== Arabidopsis thaliana At5g20200, Nucleoporin-like protein ==

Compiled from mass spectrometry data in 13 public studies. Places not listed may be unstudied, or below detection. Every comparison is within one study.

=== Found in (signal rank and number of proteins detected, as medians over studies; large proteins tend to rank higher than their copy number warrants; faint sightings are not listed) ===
  cultured cells — no. 2200 of 5100 (2 studies, 1900 to 2400)
  seedling — no. 2900 of 6300 (3 studies, 1900 to 4000)
  cell suspension culture — no. 2600 of 4800 (1 study)
  seed — no. 4900 of 7800 (1 study)

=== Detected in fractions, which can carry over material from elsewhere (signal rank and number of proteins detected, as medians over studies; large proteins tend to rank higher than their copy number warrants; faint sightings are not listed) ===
  leaf nuclei, nuclear extract — no. 300 of 1600 (1 study)

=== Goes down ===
  24 h white light vs 0 h (etiolated) [whole seedlings of Arabidopsis thaliana Col-0 grown 3 days in the dark]: 1.6× (n=3)
  48 h white light vs 0 h (etiolated) [whole seedlings of Arabidopsis thaliana Col-0 grown 3 days in the dark]: 2.1× (n=3)
  72 h white light vs 0 h (etiolated) [whole seedlings of Arabidopsis thaliana Col-0 grown 3 days in the dark]: 1.9× (n=3)
  96 h white light vs 0 h (etiolated) [whole seedlings of Arabidopsis thaliana Col-0 grown 3 days in the dark]: 3.2× (n=3)
  carbon starvation vs control with carbon, in atg5 knockout [Arabidopsis thaliana plants]: quantified only in atg5 control (n=4)

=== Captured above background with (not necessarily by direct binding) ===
  GBPL3-TurboID-3HA pull-down vs wild-type control pull-down [streptavidin pull-downs from biotin-treated 7-day-old Arabidopsis thaliana seedlings]: quantified only in GBPL3 bait (n=2)
  PNET1-TurboID pull-down vs wild type [streptavidin pull-downs of biotinylated proteins from 4-day-old Arabidopsis thaliana seedlings]: quantified only in PNET1-TurboID (n=2)
  TurboID-YFP-REM1.2 vs Col-0 without TurboID, both in 0.5 M sorbitol for 15 min [streptavidin pull-downs of biotinylated proteins from five-day-old Arabidopsis thaliana seedlings]: quantified only in REM1.2 sorbitol (n=3)
  CRWN1-TurboID pull-down vs wild-type control [streptavidin pull-downs from one-week-old Arabidopsis thaliana seedlings]: quantified only in CRWN1 bait (n=3)
  CRWN3-TurboID pull-down vs wild-type control [streptavidin pull-downs from one-week-old Arabidopsis thaliana seedlings]: quantified only in CRWN3 bait (n=3)